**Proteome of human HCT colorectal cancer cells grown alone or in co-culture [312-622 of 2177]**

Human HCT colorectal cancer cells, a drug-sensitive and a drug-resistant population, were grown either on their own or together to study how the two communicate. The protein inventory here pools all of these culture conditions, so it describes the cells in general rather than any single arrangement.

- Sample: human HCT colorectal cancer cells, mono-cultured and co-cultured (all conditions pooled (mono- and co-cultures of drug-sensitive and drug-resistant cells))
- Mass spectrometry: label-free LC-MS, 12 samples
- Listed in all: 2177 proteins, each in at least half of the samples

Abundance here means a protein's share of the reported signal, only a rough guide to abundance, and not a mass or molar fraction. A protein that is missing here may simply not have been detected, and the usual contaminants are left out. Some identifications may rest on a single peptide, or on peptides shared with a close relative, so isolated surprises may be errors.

HNRNPR (Heterogeneous nuclear ribonucleoprotein R): 0.05%; SSB (Lupus La protein): 0.049%; PSMC2 (26S proteasome regulatory subunit 7): 0.049%; GANAB (Neutral alpha-glucosidase AB): 0.049%; SERPINB5 (Serpin B5): 0.049%; MTCH2 (Mitochondrial carrier homolog 2): 0.048%; TXNRD1 (Thioredoxin-disulfide reductase): 0.048%; RPL14 (Large ribosomal subunit protein eL14): 0.048%; BTF3 (Transcription factor BTF3): 0.047%; MAGEB2 (Melanoma-associated antigen B2): 0.047%; GART (Trifunctional purine biosynthetic protein adenosine-3): 0.047%; RSL1D1 (Ribosomal L1 domain-containing protein 1): 0.047%.
PSMD2 (26S proteasome non-ATPase regulatory subunit 2): 0.047%; ACTN1 (Alpha-actinin-1): 0.047%; YWHAQ (14-3-3 protein theta): 0.047%; SRSF2 (Serine/arginine-rich splicing factor 2): 0.047%; RPL36 (Large ribosomal subunit protein eL36): 0.047%; IQGAP1 (Ras GTPase-activating-like protein IQGAP1): 0.046%; HINT1 (Adenosine 5'-monophosphoramidase HINT1): 0.046%; TRIP10 (Cdc42-interacting protein 4): 0.046%; SORD (Sorbitol dehydrogenase): 0.046%; CNBP (CCHC-type zinc finger nucleic acid binding protein): 0.046%; HDAC7 (Histone deacetylase 7): 0.046%; PSMA5 (Proteasome subunit alpha type-5): 0.046%.
RBP1 (Retinol-binding protein 1): 0.045%; SRSF9 (Serine/arginine-rich splicing factor 9): 0.045%; RPS14 (40S ribosomal protein S14): 0.045%; RPL31 (60S ribosomal protein L31): 0.045%; RPL21 (Large ribosomal subunit protein eL21): 0.045%; IARS1 (Isoleucine--tRNA ligase, cytoplasmic): 0.045%; YARS1 (Tyrosine--tRNA ligase, cytoplasmic): 0.045%; MDH1 (Malate dehydrogenase): 0.044%; SUMO2 (Small ubiquitin-related modifier 2): 0.044%; PRKDC (DNA-dependent protein kinase catalytic subunit): 0.044%; EFTUD2 (116 kDa U5 small nuclear ribonucleoprotein component): 0.044%; UBE2N (Ubiquitin-conjugating enzyme E2 N): 0.044%.
SERBP1 (SERPINE1 mRNA-binding protein 1): 0.044%; KHDRBS1 (KH domain-containing, RNA-binding, signal transduction-associated protein 1): 0.043%; PNP (Purine nucleoside phosphorylase): 0.043%; PPID (Peptidyl-prolyl cis-trans isomerase D): 0.043%; RPL9 (Large ribosomal subunit protein uL6): 0.043%; STRAP (Serine-threonine kinase receptor-associated protein): 0.043%; RPS26 (Small ribosomal subunit protein eS26): 0.043%; OLA1 (Obg-like ATPase 1): 0.043%; VDAC1 (Non-selective voltage-gated ion channel VDAC1): 0.043%; SRRM2 (Serine/arginine repetitive matrix protein 2): 0.043%; EIF4G1 (Eukaryotic translation initiation factor 4 gamma 1): 0.042%; H3BNC9 (40S ribosomal protein S17): 0.042%.
COTL1 (Coactosin-like protein): 0.042%; YBX3 (Y-box-binding protein 3): 0.041%; NAP1L4 (Nucleosome assembly protein 1-like 4): 0.041%; SKP1 (S-phase kinase-associated protein 1): 0.041%; GOT1 (Aspartate aminotransferase, cytoplasmic): 0.041%; DSTN (Destrin): 0.041%; EIF4B (Eukaryotic translation initiation factor 4B): 0.04%; CAPG (Macrophage-capping protein): 0.04%; PSMA3 (Proteasome subunit alpha type-3): 0.039%; GSR (Glutathione reductase, mitochondrial): 0.039%; PTGES3 (Prostaglandin E synthase 3): 0.039%; CNDP2 (Cytosolic non-specific dipeptidase): 0.039%.
EPRS1 (Bifunctional glutamate/proline--tRNA ligase): 0.039%; EIF2S1 (Eukaryotic translation initiation factor 2 subunit 1): 0.039%; VDAC2 (Outer mitochondrial membrane protein porin 2): 0.038%; UBXN1 (UBX domain-containing protein 1): 0.038%; SRRT (Serrate RNA effector molecule homolog): 0.038%; TUBA4A (Tubulin alpha-4A chain): 0.038%; RANGAP1 (Ran GTPase-activating protein 1): 0.038%; MYL12B (Myosin regulatory light chain 12B): 0.038%; TAGLN2 (Transgelin-2): 0.038%; BZW1 (eIF5-mimic protein 2): 0.038%; EFHD2 (EF-hand domain-containing protein D2): 0.038%; DPYSL2 (Dihydropyrimidinase-related protein 2): 0.037%.
CYCS (Cytochrome c): 0.037%; G3BP1 (Ras GTPase-activating protein-binding protein 1): 0.037%; TPD52L2 (Tumor protein D54): 0.037%; HARS1 (Histidine--tRNA ligase, cytoplasmic): 0.037%; COPB1 (Coatomer subunit beta): 0.037%; YWHAB (14-3-3 protein beta/alpha): 0.036%; TPM4 (Tropomyosin alpha-4 chain): 0.036%; C1QBP (Complement component 1 Q subcomponent-binding protein, mitochondrial): 0.036%; FARSB (Phenylalanine--tRNA ligase beta subunit): 0.036%; EIF6 (Eukaryotic translation initiation factor 6): 0.036%; SSRP1 (FACT complex subunit SSRP1): 0.036%; CAPZB (F-actin-capping protein subunit beta): 0.036%.
UBE2L3 (Ubiquitin-conjugating enzyme E2 L3): 0.036%; PCBP2 (Poly(rC)-binding protein 2): 0.036%; MYO1C (Unconventional myosin-Ic): 0.036%; CLTA (Clathrin light chain A): 0.036%; ABCE1 (ATP-binding cassette sub-family E member 1): 0.035%; GARS1 (Diadenosine tetraphosphate synthetase): 0.035%; ATP1A1 (Sodium/potassium-transporting ATPase subunit alpha-1): 0.035%; FUBP1 (Far upstream element-binding protein 1): 0.035%; SRSF7 (Serine/arginine-rich splicing factor 7): 0.035%; RPS15 (Small ribosomal subunit protein uS19): 0.035%; RPL35A (Large ribosomal subunit protein eL33): 0.035%; LASP1 (LIM and SH3 domain protein 1): 0.034%.
MTAP (S-methyl-5'-thioadenosine phosphorylase): 0.034%; EIF3CL (Eukaryotic translation initiation factor 3 subunit C-like protein): 0.034%; ERH (Enhancer of rudimentary homolog): 0.034%; DDB1 (DNA damage-binding protein 1): 0.034%; SUB1 (Activated RNA polymerase II transcriptional coactivator p15): 0.033%; HADHB (Trifunctional enzyme subunit beta, mitochondrial): 0.033%; EIF3H (Eukaryotic translation initiation factor 3 subunit H): 0.033%; PDIA4 (Protein disulfide-isomerase A4): 0.033%; KARS1 (Lysine--tRNA ligase): 0.033%; ACADVL (Very long-chain specific acyl-CoA dehydrogenase, mitochondrial): 0.033%; G6PD (Glucose-6-phosphate 1-dehydrogenase): 0.033%; CS (Citrate synthase, mitochondrial): 0.032%.
EIF4H (Eukaryotic translation initiation factor 4H): 0.032%; RPL38 (Large ribosomal subunit protein eL38): 0.032%; PSMA7 (Proteasome subunit alpha type-7): 0.032%; AARS1 (Alanine--tRNA ligase): 0.032%; CANX (Calnexin): 0.032%; ETF1 (Eukaryotic peptide chain release factor subunit 1): 0.032%; ARHGDIA (Rho GDP-dissociation inhibitor 1): 0.032%; RBBP7 (Histone-binding protein RBBP7): 0.032%; RPS21 (Small ribosomal subunit protein eS21): 0.032%; ARCN1 (Coatomer subunit delta): 0.032%; IDH1 (Isocitrate dehydrogenase [NADP] cytoplasmic): 0.032%; APRT (Adenine phosphoribosyltransferase): 0.031%.
PRKCSH (Glucosidase 2 subunit beta): 0.031%; PYGL (Glycogen phosphorylase, liver form): 0.031%; DDT (D-dopachrome decarboxylase): 0.031%; FLNC (Filamin-C): 0.031%; RARS1 (Arginine--tRNA ligase, cytoplasmic): 0.031%; ATIC (Bifunctional purine biosynthesis protein ATIC): 0.031%; RPS24 (40S ribosomal protein S24): 0.031%; PDCD6IP (Programmed cell death 6-interacting protein): 0.031%; PPP1CC (Serine/threonine-protein phosphatase PP1-gamma catalytic subunit): 0.031%; ILF2 (Interleukin enhancer-binding factor 2): 0.031%; RPLP1 (Large ribosomal subunit protein P1): 0.031%; PSMB7 (Proteasome subunit beta type-7): 0.031%.
UPF1 (Regulator of nonsense transcripts 1): 0.031%; ANP32B (Acidic leucine-rich nuclear phosphoprotein 32 family member B): 0.03%; PSMD4 (26S proteasome non-ATPase regulatory subunit 4): 0.03%; NOP56 (Nucleolar protein 56): 0.03%; PRPF19 (Pre-mRNA-processing factor 19): 0.03%; SUPT16H (FACT complex subunit SPT16): 0.03%; RPS27 (Small ribosomal subunit protein eS27): 0.03%; H2AZ2 (Histone H2A.V): 0.03%; PSMD1 (26S proteasome non-ATPase regulatory subunit 1): 0.03%; CSTB (Cystatin-B): 0.03%; ASNS (Asparagine synthetase [glutamine-hydrolyzing]): 0.029%; NARS1 (Asparagine--tRNA ligase, cytoplasmic): 0.029%.
EIF2S3 (Eukaryotic translation initiation factor 2 subunit 3): 0.029%; SNRNP70 (U1 small nuclear ribonucleoprotein 70 kDa): 0.029%; EIF3L (Eukaryotic translation initiation factor 3 subunit L): 0.029%; EIF2S2 (Eukaryotic translation initiation factor 2 subunit 2): 0.029%; ETFA (Electron transfer flavoprotein subunit alpha, mitochondrial): 0.029%; STMN1 (Stathmin): 0.029%; RPS28 (Small ribosomal subunit protein eS28): 0.029%; AKR1A1 (Aldo-keto reductase family 1 member A1): 0.029%; ISG15 (Ubiquitin-like protein ISG15): 0.028%; RPN1 (Dolichyl-diphosphooligosaccharide--protein glycosyltransferase subunit 1): 0.028%; RPL22 (Large ribosomal subunit protein eL22): 0.028%; ATP2A2 (Sarcoplasmic/endoplasmic reticulum calcium ATPase 2): 0.028%.
PDCD5 (Programmed cell death protein 5): 0.028%; EIF3F (Eukaryotic translation initiation factor 3 subunit F): 0.028%; SGTA (Small glutamine-rich tetratricopeptide repeat-containing protein alpha): 0.028%; BLVRB (Flavin reductase (NADPH)): 0.028%; PAPSS1 (Bifunctional 3'-phosphoadenosine 5'-phosphosulfate synthase 1): 0.028%; CCDC6 (Coiled-coil domain-containing protein 6): 0.028%; TRIM4 (E3 ubiquitin-protein ligase TRIM4): 0.028%; DLD (Dihydrolipoyl dehydrogenase): 0.028%; LLGL2 (LLGL scribble cell polarity complex component 2): 0.027%; SNRNP200 (U5 small nuclear ribonucleoprotein 200 kDa helicase): 0.027%; PRPF8 (Pre-mRNA-processing-splicing factor 8): 0.027%; SND1 (Staphylococcal nuclease domain-containing protein 1): 0.027%.
SERPINB1 (Leukocyte elastase inhibitor): 0.027%; COX4I1 (Cytochrome c oxidase subunit 4 isoform 1, mitochondrial): 0.027%; ACOT7 (Cytosolic acyl coenzyme A thioester hydrolase): 0.027%; LAP3 (Cytosol aminopeptidase): 0.027%; ARF4 (ADP-ribosylation factor 4): 0.027%; SH3BGRL3 (SH3 domain-binding glutamic acid-rich-like protein 3): 0.027%; IPO7 (Importin-7): 0.027%; TMSB4X (Thymosin beta-4): 0.027%; DBN1 (Drebrin): 0.027%; PSMC5 (26S proteasome regulatory subunit 8): 0.027%; LARS1 (Leucyl-tRNA synthetase): 0.026%; AHSA1 (Activator of 90 kDa heat shock protein ATPase homolog 1): 0.026%.
COPA (Coatomer subunit alpha): 0.026%; SF3A1 (Splicing factor 3A subunit 1): 0.026%; PSMB2 (Proteasome subunit beta type-2): 0.026%; OTUB1 (Ubiquitin thioesterase): 0.026%; CAND1 (Cullin-associated NEDD8-dissociated protein 1): 0.026%; LMNB2 (Lamin-B2): 0.026%; EIF3D (Eukaryotic translation initiation factor 3 subunit D): 0.026%; ALYREF (THO complex subunit 4): 0.026%; RCC1 (Regulator of chromosome condensation): 0.026%; H1-4 (Histone H1.4): 0.026%; UQCRC2 (Cytochrome b-c1 complex subunit 2, mitochondrial): 0.025%; HMGB2 (High mobility group protein B2): 0.025%.
CPNE3 (Copine-3): 0.025%; PARP1 (Poly [ADP-ribose] polymerase 1): 0.025%; SNRPB (Small nuclear ribonucleoprotein-associated proteins B and B'): 0.025%; CTTN (Src substrate cortactin): 0.025%; IL18 (Interleukin-18): 0.025%; DDX18 (ATP-dependent RNA helicase DDX18): 0.025%; HSPH1 (Heat shock protein 105 kDa): 0.025%; LIMA1 (LIM domain and actin-binding protein 1): 0.025%; YWHAH (14-3-3 protein eta): 0.025%; LGALS3 (Galectin-3): 0.025%; PSMD3 (26S proteasome non-ATPase regulatory subunit 3): 0.025%; CBX3 (Chromobox protein homolog 3): 0.025%.
TRAP1 (Heat shock protein 75 kDa, mitochondrial): 0.025%; H1-0 (Histone H1.0): 0.024%; PSME2 (Proteasome activator complex subunit 2): 0.024%; NDUFS1 (NADH-ubiquinone oxidoreductase 75 kDa subunit, mitochondrial): 0.024%; SNU13 (Ribonucloprotein): 0.024%; FDXR (NADPH:adrenodoxin oxidoreductase, mitochondrial): 0.024%; SKIC8 (Superkiller complex protein 8): 0.024%; NAMPT (Nicotinamide phosphoribosyltransferase): 0.024%; LMNB1 (Lamin-B1): 0.024%; LAD1 (Ladinin-1): 0.023%; MTPN (Myotrophin): 0.023%; CTNNA1 (Catenin alpha-1): 0.023%.
MCM4 (DNA replication licensing factor MCM4): 0.023%; NAP1L1 (Nucleosome assembly protein 1-like 1): 0.023%; CSDE1 (Cold shock domain-containing protein E1): 0.023%; AP2B1 (AP-2 complex subunit beta): 0.023%; NSF (Vesicle-fusing ATPase): 0.023%; RAB1A (Ras-related protein Rab-1A): 0.023%; SLC25A3 (Solute carrier family 25 member 3): 0.023%; NACA (Nascent polypeptide-associated complex subunit alpha): 0.023%; DYNC1H1 (Cytoplasmic dynein 1 heavy chain 1): 0.023%; PABPC4 (Polyadenylate-binding protein 4): 0.023%; CTNNB1 (Catenin beta-1): 0.023%; RTCB (RNA-splicing ligase RtcB homolog): 0.023%.
PLS3 (Plastin-3): 0.023%; SARS1 (Seryl-tRNA synthetase): 0.023%; ACTB (Actin, cytoplasmic 1): 0.023%; CAPZA1 (F-actin-capping protein subunit alpha-1): 0.022%; CDC42 (Cell division control protein 42 homolog): 0.022%; DDX1 (ATP-dependent RNA helicase DDX1): 0.022%; KIF5B (Kinesin-1 heavy chain): 0.022%; ARPC2 (Actin-related protein 2/3 complex subunit 2): 0.022%; GNPDA2 (Glucosamine-6-phosphate deaminase 2): 0.022%; CAPNS1 (Calpain small subunit 1): 0.022%; EIF3E (Eukaryotic translation initiation factor 3 subunit E): 0.022%; PYCR1 (Pyrroline-5-carboxylate reductase 1, mitochondrial): 0.022%.
BAIAP2 (BAR/IMD domain-containing adapter protein 2): 0.022%; HYOU1 (Hypoxia up-regulated protein 1): 0.022%; SRP14 (Signal recognition particle 14 kDa protein): 0.022%; TXNDC17 (Thioredoxin domain-containing protein 17): 0.022%; CDK1 (Cyclin-dependent kinase 1): 0.022%; UBE2K (Ubiquitin-conjugating enzyme E2 K): 0.022%; CHCHD2 (Coiled-coil-helix-coiled-coil-helix domain-containing protein 2): 0.022%; PPP3CA (Protein phosphatase 3 catalytic subunit alpha): 0.021%; LRRC59 (Leucine-rich repeat-containing protein 59): 0.021%; RRBP1 (Ribosome-binding protein 1): 0.021%; ANXA7 (Annexin A7): 0.021%; ATP5F1C (ATP synthase F(1) complex subunit gamma, mitochondrial): 0.021%.
FOXI3 (Forkhead box protein I3): 0.021%; SNRPD1 (Small nuclear ribonucleoprotein Sm D1): 0.021%; ATP6V1A (V-type proton ATPase catalytic subunit A): 0.021%; AK4 (Adenylate kinase 4, mitochondrial): 0.021%; GLUD1 (Glutamate dehydrogenase 1, mitochondrial): 0.021%; TES (Testin): 0.021%; HLA-B (HLA class I histocompatibility antigen, B alpha chain): 0.021%; FAU (Ubiquitin-like FUBI-ribosomal protein eS30 fusion protein): 0.021%; ACIN1 (Apoptotic chromatin condensation inducer in the nucleus): 0.021%; SF3B1 (Splicing factor 3B subunit 1): 0.021%; HLA-A (HLA class I histocompatibility antigen, A alpha chain): 0.021%; TAF15 (TATA-binding protein-associated factor 2N): 0.021%.
SLC3A2 (4F2 cell-surface antigen heavy chain): 0.021%; PFDN2 (Prefoldin subunit 2): 0.021%; SHMT2 (Serine hydroxymethyltransferase, mitochondrial): 0.021%; GCN1 (Stalled ribosome sensor GCN1): 0.021%; ELAVL1 (ELAV-like protein 1): 0.021%; HADHA (Enoyl-CoA hydratase): 0.021%; USP5 (Ubiquitin carboxyl-terminal hydrolase 5): 0.021%; PSMC4 (26S proteasome regulatory subunit 6B): 0.02%; IPO5 (Importin-5): 0.02%; DBI (Acyl-CoA-binding protein): 0.02%; DDX17 (RNA helicase): 0.02%; COPB2 (Coatomer subunit beta'): 0.02%.
RAB11B (Ras-related protein Rab-11B): 0.02%; NOP58 (Nucleolar protein 58): 0.02%; MIF (Macrophage migration inhibitory factor): 0.02%; PSME3 (Proteasome activator complex subunit 3): 0.02%; LUC7L2 (Putative RNA-binding protein Luc7-like 2): 0.02%; ALDH18A1 (Delta-1-pyrroline-5-carboxylate synthase): 0.02%; FKBP1A (Peptidyl-prolyl cis-trans isomerase FKBP1A): 0.02%; COX5A (Cytochrome c oxidase polypeptide Va): 0.02%; SEPTIN9 (Septin-9): 0.02%; ANXA11 (Annexin A11): 0.02%; ARPC4 (Actin-related protein 2/3 complex subunit 4): 0.02%; PSMB6 (Proteasome subunit beta type-6): 0.02%.
XPO1 (Exportin-1): 0.019%; KPNA2 (Importin subunit alpha-1): 0.019%; ASS1 (Argininosuccinate synthase): 0.019%; NASP (Nuclear autoantigenic sperm protein): 0.019%; ADIRF (Adipogenesis regulatory factor): 0.019%; MACROH2A1 (Core histone macro-H2A.1): 0.019%; PSMC3 (26S proteasome regulatory subunit 6A): 0.019%; U2AF2 (Splicing factor U2AF 65 kDa subunit): 0.019%; RHOA (Transforming protein RhoA): 0.019%; TXNL1 (Thioredoxin-like protein 1): 0.019%; NAT10 (RNA cytidine acetyltransferase): 0.019%; TECR (Very-long-chain enoyl-CoA reductase): 0.019%.
RALB (Small monomeric GTPase): 0.019%; SRP72 (Signal recognition particle subunit SRP72): 0.018%; ADH5 (Alcohol dehydrogenase class-3): 0.018%; CAPRIN1 (Caprin-1): 0.018%; PUF60 (60 kDa poly(U)-binding-splicing factor): 0.018%; EIF3G (Eukaryotic translation initiation factor 3 subunit G): 0.018%; ATP5PO (ATP synthase peripheral stalk subunit OSCP, mitochondrial): 0.018%; SDF2L1 (Stromal cell-derived factor 2-like protein 1): 0.018%; GAA (Lysosomal alpha-glucosidase): 0.018%; ECI1 (Enoyl-CoA delta isomerase 1, mitochondrial): 0.018%; AIMP1 (Aminoacyl tRNA synthase complex-interacting multifunctional protein 1): 0.018%.